# NP_001376414.1, trifunctional enzyme subunit beta, mitochondrial in Gallus gallus

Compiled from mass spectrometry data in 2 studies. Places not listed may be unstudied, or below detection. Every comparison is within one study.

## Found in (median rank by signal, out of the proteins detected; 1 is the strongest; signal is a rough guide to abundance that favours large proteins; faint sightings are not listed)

• DF-1 cells | #300 of 2800 (1 study)
• DF-1 cells (Gallus gallus with Infectious bursal disease virus) | #480 of 2900 (1 study)
• egg tooth | #660 of 1400 (1 study)
• upper beak epithelium | #740 of 1500 (1 study)